## Eqtn (Equatorin) in Mus musculus

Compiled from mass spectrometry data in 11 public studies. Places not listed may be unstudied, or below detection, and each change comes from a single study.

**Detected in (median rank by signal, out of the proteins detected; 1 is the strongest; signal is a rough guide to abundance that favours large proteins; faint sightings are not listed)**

sperm; #260 of 4200 (3 studies, 180 to 950)
testis; #1600 of 3600 (5 studies, 400 to 3800)
round spermatids; #2400 of 6100 (2 studies, 1200 to 3500)

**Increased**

sorted male germ cells from mouse testis; round spermatids vs late diplotene spermatocytes: quantified only in Round spermatids (n=3)

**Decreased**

sperm from the cauda epididymis of 8-week-old male mice; Tmem232 knockout vs wild type: 2.9× (n=3)
sorted male germ cells from mouse testis; zygotene vs leptotene spermatocytes: quantified only in Leptotene (n=3)
testis of 11-month-old male mice; human aromatase overexpression (AROM+) vs wild type: 2.1× (n=3)